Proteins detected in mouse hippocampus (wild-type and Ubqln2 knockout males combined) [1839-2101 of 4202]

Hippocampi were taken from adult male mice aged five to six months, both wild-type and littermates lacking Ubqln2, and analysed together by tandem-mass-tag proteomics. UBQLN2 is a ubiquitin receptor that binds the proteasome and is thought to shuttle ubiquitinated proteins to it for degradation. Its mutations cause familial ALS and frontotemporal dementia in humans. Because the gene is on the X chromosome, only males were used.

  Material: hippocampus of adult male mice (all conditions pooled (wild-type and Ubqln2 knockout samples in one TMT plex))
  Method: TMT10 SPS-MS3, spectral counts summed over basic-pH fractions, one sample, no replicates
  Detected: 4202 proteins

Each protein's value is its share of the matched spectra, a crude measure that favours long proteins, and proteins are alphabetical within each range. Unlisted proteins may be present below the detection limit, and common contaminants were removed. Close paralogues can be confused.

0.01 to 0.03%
  Abhd12 – Lysophosphatidylserine lipase ABHD12
  Abraxas2 – BRISC complex subunit Abraxas 2
  Acad8 – Isobutyryl-CoA dehydrogenase, mitochondrial
  Ace – Angiotensin-converting enzyme
  Acsf2 – Medium-chain acyl-CoA ligase ACSF2, mitochondrial
  Acsl3 – Fatty acid CoA ligase Acsl3
  Adam10 – Disintegrin and metalloproteinase domain-containing protein 10
  Adam23 – Disintegrin and metalloproteinase domain-containing protein 23
  Adap1 – ArfGAP with dual PH domains 1
  Adnp – Activity-dependent neuroprotector homeobox protein
  Ado – 2-aminoethanethiol dioxygenase
  Adprh – ADP-ribosylhydrolase ARH1
  Adss1 – Adenylosuccinate synthetase isozyme 1
  Agk – Acylglycerol kinase, mitochondrial
  Akap10 – A-kinase anchor protein 10, mitochondrial
  Akap8l – A-kinase anchor protein 8-like
  Alg2 – Alpha-1,3/1,6-mannosyltransferase ALG2
  Aqp4 – Aquaporin-4
  Arhgap12 – Rho GTPase-activating protein 12
  Arhgap17 – Rho GTPase-activating protein 17
  Arhgef1 – Rho guanine nucleotide exchange factor 1
  Arvcf – Splicing regulator ARVCF
  Ass1 – Argininosuccinate synthase
  Atp13a1 – Endoplasmic reticulum transmembrane helix translocase
  Atp2c1 – Calcium-transporting ATPase type 2C member 1
  Bcat2 – Branched-chain-amino-acid aminotransferase, mitochondrial
  Bles03 – UPF0696 protein C11orf68 homolog
  Bsdc1 – BSD domain-containing protein 1
  Btbd17 – BTB/POZ domain-containing protein 17
  C1qbp – Complement component 1 Q subcomponent-binding protein, mitochondrial
  C4b – Complement C4-B
  Cacnb3 – Voltage-dependent L-type calcium channel subunit beta-3
  Cald1 – Caldesmon 1
  Capn7 – Calpain-7
  Cavin1 – Caveolae-associated protein 1
  Ccdc85a – Coiled-coil domain-containing protein 85A
  Ccm2 – Cerebral cavernous malformations protein 2 homolog
  Ccsap – Centriole, cilia and spindle-associated protein
  Cdc27 – Cell division cycle protein 27 homolog
  Cdk18 – Cyclin-dependent kinase 18
  Celf1 – CUGBP Elav-like family member 1
  Cert1 – Ceramide transfer protein
  Chchd6 – MICOS complex subunit Mic25
  Chd8 – Chromodomain-helicase-DNA-binding protein 8
  Cherp – Calcium homeostasis endoplasmic reticulum protein
  Chmp7 – Charged multivesicular body protein 7
  Ckap4 – Cytoskeleton-associated protein 4
  Clcn6 – H(+)/Cl(-) exchange transporter 6
  Clpb – Mitochondrial disaggregase
  Cmbl – Carboxymethylenebutenolidase homolog
  Cnot2 – CCR4-NOT transcription complex subunit 2
  Cnrip1 – CB1 cannabinoid receptor-interacting protein 1
  Cntnap5c – Contactin-associated protein like 5-3
  Cox6c – Cytochrome c oxidase subunit 6C
  Cpne1 – Copine-1
  Cpt1c – Palmitoyl thioesterase CPT1C
  Cpt2 – Carnitine O-palmitoyltransferase 2, mitochondrial
  Csad – Cysteine sulfinic acid decarboxylase
  Ctif – CBP80/20-dependent translation initiation factor
  Cttnbp2nl – CTTNBP2 N-terminal-like protein
  Cxadr – Coxsackievirus and adenovirus receptor homolog
  Daam2 – Disheveled-associated activator of morphogenesis 2
  Dctn4 – Dynactin subunit 4
  Ddi2 – Protein DDI1 homolog 2
  Ddx21 – Nucleolar RNA helicase 2
  Dennd5b – DENN domain-containing protein 5B
  Dgke – Diacylglycerol kinase epsilon
  Dhx38 – Pre-mRNA-splicing factor ATP-dependent RNA helicase PRP16
  Dkk3 – Dickkopf-related protein 3
  Dnajc8 – DnaJ homolog subfamily C member 8
  Dock11 – Dedicator of cytokinesis protein 11
  Ech1 – Delta(3,5)-Delta(2,4)-dienoyl-CoA isomerase, mitochondrial
  Eci1 – Enoyl-CoA delta isomerase 1, mitochondrial
  Efr3a – Protein EFR3 homolog A
  Egfr – Epidermal growth factor receptor
  Eif2b3 – Translation initiation factor eIF2B subunit gamma
  Eif3j1 – Eukaryotic translation initiation factor 3 subunit J-A
  Eipr1 – EARP and GARP complex-interacting protein 1
  Elob – Elongin-B
  Elp2 – Elongator complex protein 2
  Elp3 – Elongator complex protein 3
  Emc1 – ER membrane protein complex subunit 1
  Emd – Emerin
  Epn1 – Epsin-1
  Erp29 – Endoplasmic reticulum resident protein 29
  Fah – Fumarylacetoacetase
  Fam120b – Constitutive coactivator of peroxisome proliferator-activated receptor gamma
  Fam13c – Protein FAM13C
  Fam169a – Soluble lamin-associated protein of 75 kDa
  Fam171b – Protein FAM171B
  Fam98b – Protein FAM98B
  Fbll1 – RNA 2'-O-methyltransferase FBLL1
  Fdps – Farnesyl pyrophosphate synthase
  Fhl1 – Four and a half LIM domains protein 1
  Fibp – Acidic fibroblast growth factor intracellular-binding protein
  Fxr2 – RNA-binding protein FXR2
  Gabrb2 – Gamma-aminobutyric acid receptor subunit beta-2
  Gbf1 – Golgi-specific brefeldin A-resistance guanine nucleotide exchange factor 1
  Gcdh – Glutaryl-CoA dehydrogenase, mitochondrial
  Gdap1l1 – Ganglioside-induced differentiation-associated protein 1-like 1
  Gdpd1 – Lysophospholipase D GDPD1
  Golga1 – Golgin subfamily A member 1
  Gpcpd1 – Glycerophosphocholine phosphodiesterase GPCPD1
  Gps1 – COP9 signalosome complex subunit 1
  Gpt – Alanine aminotransferase 1
  Gramd1b – Protein Aster-B
  Gsta4 – Glutathione S-transferase A4
  Hace1 – E3 ubiquitin-protein ligase HACE1
  Hebp1 – Heme-binding protein 1
  Herc4 – Probable E3 ubiquitin-protein ligase HERC4
  Hibch – 3-hydroxyisobutyryl-CoA hydrolase, mitochondrial
  Hint1 – Adenosine 5'-monophosphoramidase HINT1
  Hsdl1 – Inactive hydroxysteroid dehydrogenase-like protein 1
  Hspa12b – Heat shock 70 kDa protein 12B
  Ikbkb – Inhibitor of nuclear factor kappa-B kinase subunit beta
  Inf2 – Inverted formin-2
  Isyna1 – Inositol-3-phosphate synthase 1
  Itgb1 – Integrin beta-1
  Jak1 – Tyrosine-protein kinase JAK1
  Kcnq3 – Potassium voltage-gated channel subfamily KQT member 3
  Klc4 – Kinesin light chain 4
  Klhl3 – Kelch-like protein 3
  Lars2 – Probable leucine--tRNA ligase, mitochondrial
  Lclat1 – Lysocardiolipin acyltransferase 1
  Lnpep – Leucyl-cystinyl aminopeptidase
  Lrsam1 – E3 ubiquitin-protein ligase LRSAM1
  Luc7l3 – Luc7-like protein 3
  Macrod2 – ADP-ribose glycohydrolase MACROD2
  Mark1 – Serine/threonine-protein kinase MARK1
  Mark4 – MAP/microtubule affinity-regulating kinase 4
  Mat2b – Methionine adenosyltransferase 2 subunit beta
  Mdga1 – MAM domain-containing glycosylphosphatidylinositol anchor protein 1
  Mfn2 – Mitofusin-2
  Mlycd – Malonyl-CoA decarboxylase, mitochondrial
  Mmut – Methylmalonyl-CoA mutase, mitochondrial
  Msh2 – DNA mismatch repair protein Msh2
  Mta1 – Metastasis-associated protein MTA1
  Mtmr2 – Phosphatidylinositol-3,5-bisphosphate 3-phosphatase MTMR2
  Mtmr3 – Phosphatidylinositol-3,5-bisphosphate 3-phosphatase MTMR3
  Mtmr9 – Myotubularin-related protein 9
  Mtss2 – Protein MTSS 2
  Myo1b – Unconventional myosin-Ib
  Naa35 – N-alpha-acetyltransferase 35, NatC auxiliary subunit
  Nae1 – NEDD8-activating enzyme E1 regulatory subunit
  Nagk – N-acetyl-D-glucosamine kinase
  Nap1l4 – Nucleosome assembly protein 1-like 4
  Nav3 – Neuron navigator 3
  Ncbp1 – Nuclear cap-binding protein subunit 1
  Nceh1 – Neutral cholesterol ester hydrolase 1
  Ndufa12 – NADH dehydrogenase [ubiquinone] 1 alpha subcomplex subunit 12
  Ndufa6 – NADH dehydrogenase [ubiquinone] 1 alpha subcomplex subunit 6
  Ndufa8 – NADH dehydrogenase [ubiquinone] 1 alpha subcomplex subunit 8
  Ndufb11 – NADH dehydrogenase [ubiquinone] 1 beta subcomplex subunit 11, mitochondrial
  Ndufs3 – NADH dehydrogenase [ubiquinone] iron-sulfur protein 3, mitochondrial
  Negr1 – Neuronal growth regulator 1
  Nisch – Nischarin
  Nrdc – Nardilysin
  Nt5dc3 – 5'-nucleotidase domain-containing protein 3
  Nudcd1 – NudC domain-containing protein 1
  Nudcd3 – NudC domain-containing protein 3
  Nudt21 – Cleavage and polyadenylation specificity factor subunit 5
  Otud7a – OTU domain-containing protein 7A
  P33monox – Putative monooxygenase p33MONOX
  Pacs2 – Phosphofurin acidic cluster sorting protein 2
  Pak5 – Serine/threonine-protein kinase PAK 5
  Palm3 – Paralemmin-3
  Paxbp1 – PAX3- and PAX7-binding protein 1
  Pcdh10 – MKIAA1400 protein
  Pde4a – 3',5'-cyclic-AMP phosphodiesterase 4A
  Pde8b – High affinity cAMP-specific and IBMX-insensitive 3',5'-cyclic phosphodiesterase 8B
  Pdia6 – Protein disulfide-isomerase A6
  Pds5a – Sister chromatid cohesion protein PDS5 homolog A
  Pdzd8 – PDZ domain-containing protein 8
  Pgbd5 – PiggyBac transposable element-derived protein 5
  Phkb – Phosphorylase b kinase regulatory subunit beta
  Pithd1 – PITH domain-containing protein 1
  Pkp2 – Plakophilin-2
  Plin4 – Perilipin-4
  Plpbp – Pyridoxal phosphate homeostasis protein
  Pnp – Purine nucleoside phosphorylase
  Pnpt1 – Polyribonucleotide nucleotidyltransferase 1, mitochondrial
  Por – NADPH--cytochrome P450 reductase
  Ppa2 – Inorganic pyrophosphatase 2, mitochondrial
  Prkar1b – cAMP-dependent protein kinase type I-beta regulatory subunit
  Prkra – Interferon-inducible double-stranded RNA-dependent protein kinase activator A
  Prph – Peripherin
  Prune1 – Exopolyphosphatase PRUNE1
  Prxl2a – Peroxiredoxin-like 2A
  Psma3 – Proteasome subunit alpha type-3
  Psmb7 – Proteasome subunit beta type-7
  Psme1 – Proteasome activator complex subunit 1
  Psph – Phosphoserine phosphatase
  Ptpa – Serine/threonine-protein phosphatase 2A activator
  Ptpn3 – Tyrosine-protein phosphatase non-receptor type 3
  Ptpn9 – Tyrosine-protein phosphatase non-receptor type 9
  Q8C3W1 – Uncharacterized protein C1orf198 homolog
  Rab11fip5 – Rab11 family-interacting protein 5
  Rab15 – Ras-related protein Rab-15
  Rad23b – UV excision repair protein RAD23 homolog B
  Rapgef1 – CRK SH3-binding GNRP
  Rbbp6 – E3 ubiquitin-protein ligase RBBP6
  Rbp1 – Retinol-binding protein 1
  Rdh14 – Retinol dehydrogenase 14
  Reps2 – RalBP1-associated Eps domain-containing protein 2
  Rhof – Rho-related GTP-binding protein RhoF
  Ric8a – Chaperone Ric-8A
  Rnf20 – E3 ubiquitin-protein ligase BRE1A
  Rogdi – Protein rogdi homolog
  Rpl21 – Large ribosomal subunit protein eL21
  Rps6ka5 – Ribosomal protein S6 kinase alpha-5
  Rsu1 – Ras suppressor protein 1
  Rtf1 – RNA polymerase-associated protein RTF1 homolog
  Sbds – Ribosome maturation protein SBDS
  Sccpdh – Saccharopine dehydrogenase-like oxidoreductase
  Scn1b – Sodium channel regulatory subunit beta-1
  Sec24b – SEC24 homolog B, COPII coat complex component
  Serpinb6 – Serpin B6
  Serpine2 – Glia-derived nexin
  Sez6l2 – Seizure 6-like protein 2
  Sf3a3 – Splicing factor 3A subunit 3
  Sfxn1 – Sideroflexin-1
  Sgta – Small glutamine-rich tetratricopeptide repeat-containing protein alpha
  Sh3bgrl – Adapter Sh3bgrl
  Shmt2 – Serine hydroxymethyltransferase, mitochondrial
  Shoc2 – Leucine-rich repeat protein SHOC-2
  Sin3a – Paired amphipathic helix protein Sin3a
  Slc24a2 – Sodium/potassium/calcium exchanger 2
  Slc6a1 – Sodium- and chloride-dependent GABA transporter 1
  Slc9a1 – Sodium/hydrogen exchanger 1
  Smarcd1 – SWI/SNF-related matrix-associated actin-dependent regulator of chromatin subfamily D member 1
  Spock2 – Testican-2
  Spryd4 – SPRY domain-containing protein 4
  Srp68 – Signal recognition particle subunit SRP68
  Srpk2 – SRSF protein kinase 2
  Srr – Serine racemase
  Sub1 – Activated RNA polymerase II transcriptional coactivator p15
  Synm – Synemin
  Syt12 – Synaptotagmin-12
  Syt3 – Synaptotagmin-3
  Tagln – Transgelin
  Tbc1d1 – TBC1 domain family member 1
  Tbc1d10a – TBC1 domain family member 10A
  Tbcel – Tubulin-specific chaperone cofactor E-like protein
  Tcf25 – Ribosome quality control complex subunit TCF25
  Tgoln1 – Trans-Golgi network integral membrane protein 1
  Thsd7b – Thrombospondin type-1 domain-containing protein 7B
  Tle1 – Transducin-like enhancer protein 1
  Tmpo – Lamina-associated polypeptide 2, isoforms beta/delta/epsilon/gamma
  Tmx2 – Thioredoxin-related transmembrane protein 2
  Trim33 – E3 ubiquitin-protein ligase TRIM33
  Tsfm – Elongation factor Ts, mitochondrial
  Tspan7 – Tetraspanin-7
  Ttc39c – Tetratricopeptide repeat protein 39C
  Txlna – Alpha-taxilin
  Uap1l1 – UDP-N-acetylhexosamine pyrophosphorylase-like protein 1
  Ube3b – Ubiquitin-protein ligase E3B
  Ublcp1 – Ubiquitin-like domain-containing CTD phosphatase 1
  Usp10 – Ubiquitin carboxyl-terminal hydrolase 10
  Vat1 – Synaptic vesicle membrane protein VAT-1 homolog
  Wbp11 – WW domain-binding protein 11
  Wfs1 – Wolframin
  Wnk3 – Serine/threonine-protein kinase WNK3
  Zc3h18 – Zinc finger CCCH domain-containing protein 18